Title: VIT_17s0000g07610 – NADH-ubiquinone reductase complex 1 MLRQ subunit, Vitis vinifera

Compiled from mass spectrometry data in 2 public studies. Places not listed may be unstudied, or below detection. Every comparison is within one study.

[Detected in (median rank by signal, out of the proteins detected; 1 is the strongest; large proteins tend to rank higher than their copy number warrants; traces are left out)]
berry mesocarp	no. 320 of 1400 (1 study)
leaf	no. 650 of 2900 (1 study)
leaf (Vitis vinifera with Grapevine red blotch virus)	no. 800 of 3000 (1 study)
leaf petiole	no. 1200 of 3900 (1 study)
young leaf	no. 980 of 2400 (1 study)
young leaf (Vitis vinifera with Grapevine red blotch virus)	no. 1100 of 2400 (1 study)
leaf petiole (Vitis vinifera with Grapevine red blotch virus)	no. 1400 of 4000 (1 study)

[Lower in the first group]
berry mesocarp of Niagara Rosada grapevine; veraison vs pre-veraison: 3.4-fold (n=3)
berry mesocarp of Niagara Rosada grapevine; post-veraison vs pre-veraison: 3.6-fold (n=3)